Protein composition of isolated wild-type Chlamydomonas reinhardtii cilia [1-408 of 816]

Cilia (flagella) were detached from cells of the wild-type Chlamydomonas reinhardtii strain 21gr and purified on a sucrose gradient before proteomic analysis. This strain is the parent of an insertional transition-zone mutant. The transition zone at the ciliary base acts as a gate that admits ciliary proteins and keeps other cellular proteins out. Isolated cilia contain the microtubule axoneme with its motors, plus the surrounding membrane and matrix.

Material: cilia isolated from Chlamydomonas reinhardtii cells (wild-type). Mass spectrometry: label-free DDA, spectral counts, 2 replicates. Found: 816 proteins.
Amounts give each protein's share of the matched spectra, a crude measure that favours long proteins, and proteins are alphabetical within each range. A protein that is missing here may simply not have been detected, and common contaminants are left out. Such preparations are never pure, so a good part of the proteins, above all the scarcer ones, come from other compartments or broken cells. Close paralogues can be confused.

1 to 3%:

| gene | description |
| --- | --- |
| CHLRE_02g141606v5 | Dynein axonemal heavy chain 7 |
| CHLRE_03g145127v5 | PLD phosphodiesterase domain-containing protein |
| CHLRE_09g392282v5 | Uncharacterized protein |
| CHLRE_09g392867v5 | Uncharacterized protein |
| CHLRE_09g403800v5 | Uncharacterized protein |
| CHLRE_12g484250v5 | Dynein-1, subspecies f |
| CHLRE_14g614850v5 | Flagellar associated protein |
| DHC10 | Dynein-1-beta heavy chain, flagellar inner arm I1 complex |
| ODA2 | Dynein gamma chain, flagellar outer arm |
| TUBA1 | Tubulin alpha-1 chain |
| TUBB1 | Tubulin beta-1/beta-2 chain |

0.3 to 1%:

| gene | protein |
| --- | --- |
| CFAP45 | Cilia- and flagella-associated protein 45 |
| CFAP77 | Cilia- and flagella-associated protein 77 |
| CHLRE_01g003950v5 | TmcB/TmcC TPR repeats domain-containing protein |
| CHLRE_01g025400v5 | Uncharacterized protein |
| CHLRE_01g029750v5 | adenylate kinase |
| CHLRE_01g039500v5 | Nephrocystin 3-like N-terminal domain-containing protein |
| CHLRE_02g091700v5 | RIB72 protein |
| CHLRE_02g107050v5 | AAA+ ATPase domain-containing protein |
| CHLRE_02g142126v5 | Uncharacterized protein |
| CHLRE_02g145100v5 | Calcium-transporting ATPase |
| CHLRE_04g217914v5 | Uncharacterized protein |
| CHLRE_05g234700v5 | Pyruvate kinase |
| CHLRE_05g244250v5 | Dynein axonemal heavy chain 7 |
| CHLRE_06g278194v5 | Uncharacterized protein |
| CHLRE_07g340450v5 | Fibrocystin-L |
| CHLRE_07g354551v5 | Abnormal spindle-like microcephaly-associated protein ASH domain-containing protein |
| CHLRE_08g362100v5 | PAS domain-containing protein |
| CHLRE_08g375050v5 | Uncharacterized protein |
| CHLRE_09g386736v5 | Cilia- and flagella-associated protein 44 |
| CHLRE_09g389150v5 | Uncharacterized protein |
| CHLRE_09g390615v5 | Fungal lipase-type domain-containing protein |
| CHLRE_09g394251v5 | Sperm-associated antigen 6 |
| CHLRE_10g434400v5 | PF6 protein |
| CHLRE_10g434600v5 | Ion transport domain-containing protein |
| CHLRE_10g466650v5 | EF-hand domain-containing protein |
| CHLRE_11g482001v5 | Uncharacterized protein |
| CHLRE_12g489750v5 | Cilia- and flagella-associated protein 52 |
| CHLRE_12g513200v5 | phosphopyruvate hydratase |
| CHLRE_12g518550v5 | Uncharacterized protein |
| CHLRE_12g519950v5 | adenylate kinase |
| CHLRE_12g531800v5 | Uncharacterized protein |
| CHLRE_12g536550v5 | Uncharacterized protein |
| CHLRE_13g584400v5 | Cilia- and flagella-associated protein 58 central coiled coil domain-containing protein |
| CHLRE_14g612700v5 | Dynein regulatory complex subunit 7 |
| CHLRE_14g627576v5 | AAA+ ATPase domain-containing protein |
| CHLRE_16g650600v5 | Tyrosine-protein kinase ephrin type A/B receptor-like domain-containing protein |
| CHLRE_16g652400v5 | EF-hand domain-containing protein |
| CHLRE_16g665450v5 | MIR domain-containing protein |
| CHLRE_16g685450v5 | AAA+ ATPase domain-containing protein |
| CHLRE_16g687966v5 | SAM domain-containing protein |
| CHLRE_17g704300v5 | Calponin-homology (CH) domain-containing protein |
| CHLRE_17g747247v5 | AAA+ ATPase domain-containing protein |
| CHLRE_18g749947v5 | EFHB C-terminal EF-hand domain-containing protein |
| CL-PK2 | cGMP-dependent protein kinase |
| CPC1 | Central pair complex 1 |
| CPKG1 | cGMP-dependent protein kinase |
| DHC1B | Cytoplasmic dynein 2 heavy chain 1 |
| ODA1 | Outer dynein arm protein 1 |
| PHOT | Phototropin |
| RSP1 | Flagellar radial spoke protein 1 |
| RSP2 | Flagellar radial spoke protein 2 |

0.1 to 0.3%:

| gene name | description |
| --- | --- |
| BOP5 | Dynein axonemal intermediate chain 4 |
| CFAP126 | Protein Flattop homolog |
| CFAP20 | Cilia- and flagella-associated protein 20 |
| CFAP46 | Cilia- and flagella-associated protein 46 |
| CFAP53 | Cilia- and flagella-associated protein 53 |
| CFAP61 | Cilia- and flagella-associated protein 61 |
| CFAP74 | Cilia- and flagella-associated protein 74 |
| CHLREDRAFT_24358 | Tektin |
| CHLRE_01g004550v5 | SAM domain-containing protein |
| CHLRE_01g012800v5 | Uncharacterized protein |
| CHLRE_01g015850v5 | Uncharacterized protein |
| CHLRE_01g017650v5 | Uncharacterized protein |
| CHLRE_01g021950v5 | Dynein heavy chain |
| CHLRE_01g022750v5 | Uncharacterized protein |
| CHLRE_01g025450v5 | Dynein regulatory complex protein 9 |
| CHLRE_01g030200v5 | PPM-type phosphatase domain-containing protein |
| CHLRE_01g032150v5 | Uncharacterized protein |
| CHLRE_01g034550v5 | EF-hand domain-containing protein |
| CHLRE_01g051050v5 | EF-hand domain-containing protein |
| CHLRE_01g054600v5 | TIR domain-containing protein |
| CHLRE_02g077600v5 | Flagellar associated protein |
| CHLRE_02g078550v5 | Trichohyalin-plectin-homology domain-containing protein |
| CHLRE_02g081050v5 | Flagellar associated protein |
| CHLRE_02g087000v5 | MYND-type domain-containing protein |
| CHLRE_02g091900v5 | Uncharacterized protein |
| CHLRE_02g094350v5 | Importin subunit alpha |
| CHLRE_02g095149v5 | Uncharacterized protein |
| CHLRE_02g105950v5 | Flagellar associated protein 174 |
| CHLRE_02g107350v5 | AAA+ ATPase domain-containing protein |
| CHLRE_02g112100v5 | Central apparatus associated protein C1a-86 |
| CHLRE_02g112200v5 | Ion transport domain-containing protein |
| CHLRE_02g142687v5 | ADP-ribosylation factor |
| CHLRE_02g144450v5 | Uncharacterized protein |
| CHLRE_02g145850v5 | Uncharacterized protein |
| CHLRE_03g145387v5 | Flagellar associated protein |
| CHLRE_03g146127v5 | Cilia-and flagella-associated protein 96 |
| CHLRE_03g161550v5 | Uncharacterized protein |
| CHLRE_03g164250v5 | Protein kinase domain-containing protein |
| CHLRE_03g166800v5 | PLAT domain-containing protein |
| CHLRE_03g168200v5 | Cilia- and flagella-associated protein 69 ARM repeats domain-containing protein |
| CHLRE_03g171900v5 | Flagellar associated protein |
| CHLRE_03g178350v5 | EF-hand domain-containing protein |
| CHLRE_03g180450v5 | 5'-nucleotidase |
| CHLRE_03g180750v5 | 5-methyltetrahydropteroyltriglutamate--homocysteine S-methyltransferase |
| CHLRE_03g185650v5 | Cilia- and flagella-associated protein 251 |
| CHLRE_03g199500v5 | Flagellar associated protein |
| CHLRE_03g200700v5 | Uncharacterized protein |
| CHLRE_03g200950v5 | Uncharacterized protein |
| CHLRE_03g204250v5 | Adenosylhomocysteinase |
| CHLRE_03g205697v5 | Uncharacterized protein |
| CHLRE_03g211521v5 | UspA domain-containing protein |
| CHLRE_04g215250v5 | Uncharacterized protein |
| CHLRE_04g217908v5 | Uncharacterized protein |
| CHLRE_04g222000v5 | Nephrocystin 3-like N-terminal domain-containing protein |
| CHLRE_04g222700v5 | Elongation factor 3 |
| CHLRE_04g224250v5 | Uncharacterized protein |
| CHLRE_04g230340v5 | Cilia- and flagella-associated protein 206 |
| CHLRE_05g232750v5 | non-specific serine/threonine protein kinase |
| CHLRE_05g238280v5 | Flagellar associated protein |
| CHLRE_05g240700v5 | SRCR domain-containing protein |
| CHLRE_05g242200v5 | EF-hand domain-containing protein |
| CHLRE_05g245500v5 | Heterokaryon incompatibility domain-containing protein |
| CHLRE_05g245701v5 | Flagellar associated protein |
| CHLRE_06g249900v5 | adenylate kinase |
| CHLRE_06g258800v5 | Pherophorin domain-containing protein |
| CHLRE_06g261900v5 | Uncharacterized protein |
| CHLRE_06g272050v5 | phosphoglycerate mutase (2,3-diphosphoglycerate-independent) |
| CHLRE_06g278234v5 | WW domain-containing protein |
| CHLRE_06g282800v5 | isocitrate lyase |
| CHLRE_06g292550v5 | Serine/threonine-protein phosphatase |
| CHLRE_06g296850v5 | Deleted in lung and esophageal cancer protein 1 Ig-like domain-containing protein |
| CHLRE_06g297850v5 | AAA+ ATPase domain-containing protein |
| CHLRE_06g303400v5 | EML-like second beta-propeller domain-containing protein |
| CHLRE_07g321400v5 | Uncharacterized protein |
| CHLRE_07g325724v5 | Tyrosine specific protein phosphatases domain-containing protein |
| CHLRE_07g325762v5 | ATPase AAA-type core domain-containing protein |
| CHLRE_07g330700v5 | Cilia- and flagella-associated protein 91 |
| CHLRE_07g342200v5 | Uncharacterized protein |
| CHLRE_07g345400v5 | Cilia- and flagella-associated protein 70 |
| CHLRE_07g347050v5 | EF-hand domain-containing protein |
| CHLRE_08g358561v5 | Uncharacterized protein |
| CHLRE_08g362650v5 | Uncharacterized protein |
| CHLRE_08g364000v5 | Uncharacterized protein |
| CHLRE_08g364300v5 | VWFA domain-containing protein |
| CHLRE_08g367250v5 | Uncharacterized protein |
| CHLRE_08g367550v5 | Uncharacterized protein |
| CHLRE_08g372100v5 | Uncharacterized protein |
| CHLRE_08g372350v5 | Uncharacterized protein |
| CHLRE_08g374700v5 | Cilia- and flagella-associated protein 43 |
| CHLRE_08g377350v5 | Guanylate kinase 1 |
| CHLRE_09g387689v5 | Flagellar associated protein |
| CHLRE_09g387912v5 | Uncharacterized protein |
| CHLRE_09g388467v5 | Guanosine nucleotide diphosphate dissociation inhibitor |
| CHLRE_09g390578v5 | Ion transport domain-containing protein |
| CHLRE_09g393954v5 | Uncharacterized protein |
| CHLRE_09g394200v5 | FAS1 domain-containing protein |
| CHLRE_09g397142v5 | Ion transport domain-containing protein |
| CHLRE_09g397993v5 | Flagellar associated protein |
| CHLRE_09g415650v5 | Uncharacterized protein |
| CHLRE_10g424250v5 | Uncharacterized protein |
| CHLRE_10g448850v5 | Calpain catalytic domain-containing protein |
| CHLRE_10g450450v5 | Uncharacterized protein |
| CHLRE_11g467561v5 | Uncharacterized protein |
| CHLRE_11g467950v5 | Uncharacterized protein |
| CHLRE_11g469000v5 | Uncharacterized protein |
| CHLRE_11g475000v5 | Intraflagellar transport protein 121 |
| CHLRE_11g475600v5 | Uncharacterized protein |
| CHLRE_11g476050v5 | AAA+ ATPase domain-containing protein |
| CHLRE_11g477100v5 | Uncharacterized protein |
| CHLRE_11g479600v5 | Calx-beta domain-containing protein |
| CHLRE_12g484900v5 | Uncharacterized protein |
| CHLRE_12g485000v5 | Uncharacterized protein |
| CHLRE_12g495250v5 | Uncharacterized protein |
| CHLRE_12g498200v5 | Uncharacterized protein |
| CHLRE_12g502000v5 | IQ motif and ubiquitin-like domain-containing protein |
| CHLRE_12g505350v5 | Calcium-transporting ATPase |
| CHLRE_12g511050v5 | Uncharacterized protein |
| CHLRE_12g511850v5 | Protein kinase domain-containing protein |
| CHLRE_12g516200v5 | Elongation factor Tu, chloroplastic |
| CHLRE_12g528000v5 | CBS domain-containing protein |
| CHLRE_12g536000v5 | Phospholipid-transporting ATPase |
| CHLRE_12g536600v5 | Flagellar associated protein |
| CHLRE_12g538300v5 | Protein kinase domain-containing protein |
| CHLRE_12g545850v5 | Uncharacterized protein |
| CHLRE_12g546100v5 | Kinesin motor domain-containing protein |
| CHLRE_12g549750v5 | non-specific serine/threonine protein kinase |
| CHLRE_12g555950v5 | Uncharacterized protein |
| CHLRE_12g558700v5 | Nucleoside diphosphate kinase |
| CHLRE_12g560350v5 | non-specific serine/threonine protein kinase |
| CHLRE_13g562250v5 | Uncharacterized protein |
| CHLRE_13g563700v5 | Nephrocystin 3-like N-terminal domain-containing protein |
| CHLRE_13g564400v5 | Uncharacterized protein |
| CHLRE_13g567363v5 | Uncharacterized protein |
| CHLRE_13g573500v5 | Uncharacterized protein |
| CHLRE_13g574900v5 | 1,3-beta-glucan synthase |
| CHLRE_13g586300v5 | peptidylprolyl isomerase |
| CHLRE_14g613550v5 | Uncharacterized protein |
| CHLRE_14g613950v5 | ABC transporter domain-containing protein |
| CHLRE_14g618400v5 | ABC transporter domain-containing protein |
| CHLRE_14g618750v5 | EF-hand domain-containing protein |
| CHLRE_14g624900v5 | Uncharacterized protein |
| CHLRE_14g631200v5 | IC97/Casc1 N-terminal domain-containing protein |
| CHLRE_15g636600v5 | Uncharacterized protein |
| CHLRE_15g637050v5 | Uncharacterized protein |
| CHLRE_16g654150v5 | Flagellar associated protein |
| CHLRE_16g654300v5 | Nucleoside diphosphate kinase 6 |
| CHLRE_16g654800v5 | Uncharacterized protein |
| CHLRE_16g674515v5 | Uncharacterized protein |
| CHLRE_16g682850v5 | Uncharacterized protein |
| CHLRE_16g690450v5 | Radial spoke protein 10 |
| CHLRE_16g691440v5 | Cilia- and flagella-associated protein 43 |
| CHLRE_17g703850v5 | Uncharacterized protein |
| CHLRE_17g710300v5 | Pherophorin domain-containing protein |
| CHLRE_17g715300v5 | Polycystin cation channel PKD1/PKD2 domain-containing protein |
| CHLRE_17g723450v5 | NACHT domain-containing protein |
| CHLRE_17g729850v5 | Central apparatus associated protein C1a-18 |
| CHLRE_17g735350v5 | Uncharacterized protein |
| CHLRE_17g737100v5 | Meiosis-specific nuclear structural protein 1 |
| CHLRE_17g740261v5 | Uncharacterized protein |
| CHLRE_17g746697v5 | Uncharacterized protein |
| CHLRE_18g749797v5 | Uncharacterized protein |
| CHLRE_18g750047v5 | Uncharacterized protein |
| CHLRE_19g750597v5 | Calcium-dependent protein kinase |
| DRC1 | Dynein regulatory complex protein 1 |
| DRC3 | Dynein regulatory complex subunit 3 |
| DRC4 | Dynein regulatory complex subunit 4 |
| erb14 | 14-3-3-like protein |
| fap144 | Flagellar associated protein |
| FAP172 | Flagellar-associated protein 172 |
| FAP59 | Flagellar-associated protein 59 |
| IDA4 | 28 kDa inner dynein arm light chain, axonemal |
| IFT122 | Intraflagellar transport protein 122 homolog |
| IFT139 | Intraflagellar transport protein 139 |
| IFT172 | Intraflagellar transport protein 172 |
| IFT88 | Intraflagellar transport particle protein IFT88 |
| KLP1 | Kinesin-like protein KLP1 |
| LC1 | Dynein axonemal light chain 1 |
| LC10 | Dynein light chain |
| LIS1 | Lissencephaly protein 1-like |
| MBO2 | Coiled-coil flagellar protein |
| ODA6 | Dynein, 70 kDa intermediate chain, flagellar outer arm |
| P04352 | Calmodulin |
| P52908 | 14-3-3-like protein |
| P53498 | Actin |
| PACRG | Parkin-co-regulated gene product |
| PF20 | Flagellar WD repeat-containing protein Pf20 |
| Q39579 | Dynein 11 kDa light chain, flagellar outer arm |
| Q39580 | Dynein 8 kDa light chain, flagellar outer arm |
| Q39605 | Nuclear gene |
| RIB43a | Flagellar protofilament ribbon protein |
| RSP14 | Radial spoke protein 14 |
| RSP17 | Radial spoke protein 17 |
| RSP3 | Flagellar radial spoke protein 3 |
| RSP4 | Flagellar radial spoke protein 4 |
| RSP5 | Flagellar radial spoke protein 5 |
| RSP6 | Flagellar radial spoke protein 6 |
| RSP8 | Radial spike protein 8 |
| RSP9 | Radial spoke head protein 9 homolog |
| SSNA1 | Microtubule nucleation factor SSNA1 |

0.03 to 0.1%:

| gene | protein name |
| --- | --- |
| CAH1 | Carbonic anhydrase 1 |
| CFAP99 | Cilia- and flagella-associated protein 99 |
| CHLRE_01g001100v5 | Uncharacterized protein |
| CHLRE_01g002300v5 | Peptidyl-prolyl cis-trans isomerase |
| CHLRE_01g003524v5 | Calmodulin |
| CHLRE_01g004900v5 | DJ-1/PfpI domain-containing protein |
| CHLRE_01g009850v5 | Uncharacterized protein |
| CHLRE_01g010400v5 | Uncharacterized protein |
| CHLRE_01g018750v5 | Uncharacterized protein |
| CHLRE_01g019900v5 | Uncharacterized protein |
| CHLRE_01g034500v5 | Uncharacterized protein |
| CHLRE_01g040600v5 | Uncharacterized protein |
| CHLRE_01g045150v5 | PhoD-like phosphatase domain-containing protein |
| CHLRE_02g073500v5 | Trichohyalin-plectin-homology domain-containing protein |
| CHLRE_02g077800v5 | Flagellar associated protein |
| CHLRE_02g092800v5 | Uncharacterized protein |
| CHLRE_02g114600v5 | Peroxiredoxin |
| CHLRE_02g141700v5 | EF-hand domain-containing protein |
| CHLRE_03g144887v5 | Flagellar associated protein |
| CHLRE_03g153700v5 | Uncharacterized protein |
| CHLRE_03g156700v5 | Uncharacterized protein |
| CHLRE_03g159350v5 | Nephrocystin 3-like N-terminal domain-containing protein |
| CHLRE_03g174250v5 | Leucine-rich repeat-containing protein 51 |
| CHLRE_03g176600v5 | Uncharacterized protein |
| CHLRE_03g191050v5 | GTP-binding nuclear protein |
| CHLRE_03g199871v5 | Uncharacterized protein |
| CHLRE_03g212305v5 | Uncharacterized protein |
| CHLRE_04g216000v5 | Uncharacterized protein |
| CHLRE_04g216203v5 | Uncharacterized protein |
| CHLRE_04g225200v5 | Uncharacterized protein |
| CHLRE_05g233050v5 | Uncharacterized protein |
| CHLRE_05g243801v5 | Uncharacterized protein |
| CHLRE_06g256450v5 | Central apparatus associated protein C1a-34 |
| CHLRE_06g265950v5 | AAA+ ATPase domain-containing protein |
| CHLRE_06g278162v5 | Pherophorin-C3 protein |
| CHLRE_06g283100v5 | Uncharacterized protein |
| CHLRE_06g293950v5 | Serine hydroxymethyltransferase |
| CHLRE_06g297200v5 | Flagellar associated protein |
| CHLRE_06g297800v5 | VIT domain-containing protein |
| CHLRE_06g308000v5 | Uncharacterized protein |
| CHLRE_06g308650v5 | Uncharacterized protein |
| CHLRE_07g313850v5 | EF-hand domain-containing protein |
| CHLRE_07g325751v5 | Uncharacterized protein |
| CHLRE_07g328350v5 | MORN repeat-containing protein 3 |
| CHLRE_07g350350v5 | Uncharacterized protein |
| CHLRE_08g358528v5 | Cilia- and flagella-associated protein 157 |
| CHLRE_09g386400v5 | E1 ubiquitin-activating enzyme |
| CHLRE_09g388850v5 | Calcium-transporting ATPase |
| CHLRE_09g390763v5 | Uncharacterized protein |
| CHLRE_09g390949v5 | Uncharacterized protein |
| CHLRE_09g392350v5 | RRM domain-containing protein |
| CHLRE_09g395769v5 | Uncharacterized protein |
| CHLRE_09g396100v5 | Pherophorin domain-containing protein |
| CHLRE_09g396400v5 | Bi-ubiquitin |
| CHLRE_09g400300v5 | Uncharacterized protein |
| CHLRE_09g403200v5 | Cytochrome b5 domain-containing protein 1 |
| CHLRE_10g418150v5 | Calponin-homology (CH) domain-containing protein |
| CHLRE_10g424000v5 | Uncharacterized protein |
| CHLRE_10g424600v5 | DUF4476 domain-containing protein |
| CHLRE_10g428850v5 | Dynein light chain 9 |
| CHLRE_10g430700v5 | Uncharacterized protein |
| CHLRE_10g431150v5 | Centrosomal protein of 104 kDa |
| CHLRE_10g432770v5 | Uncharacterized protein |
| CHLRE_10g433600v5 | methylenetetrahydrofolate reductase (NADH) |
| CHLRE_10g443550v5 | protein-serine/threonine phosphatase |
| CHLRE_10g456000v5 | NAD(P)H dehydrogenase (quinone) |
| CHLRE_10g456050v5 | NAD(P)H dehydrogenase (quinone) |
| CHLRE_10g458600v5 | Uncharacterized protein |
| CHLRE_10g460100v5 | Uncharacterized protein |
| CHLRE_11g467580v5 | Uncharacterized protein |
| CHLRE_11g467582v5 | Uncharacterized protein |
| CHLRE_11g468359v5 | Pherophorin domain-containing protein |
| CHLRE_11g468850v5 | Uncharacterized protein |
| CHLRE_11g476376v5 | RNA polymerase III subunit RPC82-related helix-turn-helix domain-containing protein |
| CHLRE_11g482200v5 | Cilia- and flagella-associated protein 299 |
| CHLRE_11g482300v5 | Spermatogenesis-associated protein 17 |
| CHLRE_12g489250v5 | Uncharacterized protein |
| CHLRE_12g492600v5 | FAS1 domain-containing protein |
| CHLRE_12g492700v5 | FAS1 domain-containing protein |
| CHLRE_12g493250v5 | cGMP-dependent protein kinase |
| CHLRE_12g496100v5 | Uncharacterized protein |
| CHLRE_12g509200v5 | GH16 domain-containing protein |
| CHLRE_12g511750v5 | Uncharacterized protein |
| CHLRE_12g512750v5 | Nephrocystin 3-like N-terminal domain-containing protein |
| CHLRE_12g517050v5 | Uncharacterized protein |
| CHLRE_12g518050v5 | Flagellar associated protein |
| CHLRE_12g522150v5 | Uncharacterized protein |
| CHLRE_12g534050v5 | Uncharacterized protein |
| CHLRE_12g538050v5 | Uncharacterized protein |
| CHLRE_12g539650v5 | Polycystin cation channel PKD1/PKD2 domain-containing protein |
| CHLRE_12g548100v5 | HECT-type E3 ubiquitin transferase |
| CHLRE_12g555378v5 | Uncharacterized protein |
| CHLRE_13g562800v5 | EF-hand domain-containing protein |
| CHLRE_14g611100v5 | Uncharacterized protein |
| CHLRE_14g612250v5 | Uncharacterized protein |
| CHLRE_14g612750v5 | Lebercilin domain-containing protein |
| CHLRE_14g626466v5 | Protein kinase domain-containing protein |
| CHLRE_14g630200v5 | Uncharacterized protein |
| CHLRE_14g632350v5 | Uncharacterized protein |
| CHLRE_15g640000v5 | Uncharacterized protein |
| CHLRE_16g650450v5 | Uncharacterized protein |
| CHLRE_16g650550v5 | Nucleoside diphosphate kinase |
| CHLRE_16g655950v5 | Ion transport domain-containing protein |
| CHLRE_16g657650v5 | Uncharacterized protein |
| CHLRE_16g661100v5 | non-specific serine/threonine protein kinase |
| CHLRE_16g674600v5 | Uncharacterized protein |
| CHLRE_16g680342v5 | Uncharacterized protein |
| CHLRE_16g689647v5 | Argonaute-like protein |
| CHLRE_16g693204v5 | EF-hand domain-containing protein |
| CHLRE_17g700200v5 | Uncharacterized protein |
| CHLRE_17g702250v5 | Uncharacterized protein |
| CHLRE_17g705000v5 | Uncharacterized protein |
| CHLRE_17g708000v5 | PAS domain-containing protein |
| CHLRE_17g717150v5 | Cilia- and flagella-associated protein 263 |
| CHLRE_17g718750v5 | Uncharacterized protein |
| CHLRE_17g723950v5 | Uncharacterized protein |
| CHLRE_17g727550v5 | Uncharacterized protein |
| CHLRE_17g728300v5 | Calpain catalytic domain-containing protein |
| CHLRE_17g728650v5 | Uncharacterized protein |
| CHLRE_17g739250v5 | Protein kinase domain-containing protein |
| CHLRE_17g741200v5 | Microtubule-associated protein EB1 |
| CHLRE_17g742300v5 | glutathione transferase |
| CrCDPK1 | Calcium-dependent protein kinase |
| DRC10 | Dynein regulatory complex protein 10 |
| DRC2 | Dynein regulatory complex subunit 2 |
| DRC8 | Dynein regulatory complex protein 8 |
| DYF13 | Intraflagellar transport protein 56 |
| FAP100 | Cilia- and flagella-associated protein 100 |
| FAP73 | Cilia- and flagella-associated protein 73 |
| GP1 | Vegetative cell wall protein gp1 |
| IFT144 | Intraflagellar transport protein 144 |
| IFT25 | Intraflagellar transport protein 25 |
| IFT46 | Intraflagellar transport protein 46 |
| IFT74 | Intraflagellar transport protein 74 |
| LC7 | Dynein light chain roadblock |
| LF4 | Long flagella protein LF4 |
| LhcII-4 | Chlorophyll a-b binding protein, chloroplastic |
| METM | S-adenosylmethionine synthase |
| MOT7 | Inner-arm dynein f/I1 light chain |
| p44 | Tetratricopeptide repeat protein 29 |
| PF25 | Radial spoke protein 11 |
| Q39591 | Dynein 14 kDa light chain, flagellar outer arm |
| Q39592 | Dynein 16 kDa light chain, flagellar outer arm |
| rbcL | Ribulose bisphosphate carboxylase large chain |
| RSP10 | Radial spoke protein 10 |
| TRXH | Thioredoxin H-type |
| UBCX | Ubiquitin-conjugating enzyme E2 isoform |

Axonemal machinery leads the list: outer- and inner-arm dynein heavy chains, alpha- and beta-tubulin, central-pair proteins such as CPC1, PF6, PF20 and SPAG6 homologue, radial spoke protein RSP1 and the doublet-microtubule protein RIB72. Because quantities come from spectral counts, which scale with protein length, very large proteins such as the dynein heavy chains are favoured in the ranking. Adenylate kinases, enolase and pyruvate kinase also appear, consistent with energy metabolism that supplies ATP inside the flagellum.